Gallus gallus EEF1A2 Elongation factor 1-alpha [F1N9H4]

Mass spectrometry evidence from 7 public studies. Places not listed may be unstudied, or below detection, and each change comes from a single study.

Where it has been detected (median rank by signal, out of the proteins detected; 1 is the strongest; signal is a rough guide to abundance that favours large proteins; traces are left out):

chondrogenic micromass culture  no. 22 of 5900 (1 study)
breast muscle  no. 87 of 840 (2 studies, 77 to 97)
brain  no. 340 of 6300 (1 study)
liver  no. 380 of 5300 (1 study)
skeletal muscle  no. 290 of 1000 (1 study)

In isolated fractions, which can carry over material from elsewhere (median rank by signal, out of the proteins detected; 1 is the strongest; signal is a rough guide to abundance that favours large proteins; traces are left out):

pectoralis major muscle, sarcoplasmic reticulum  no. 31 of 1700 (1 study)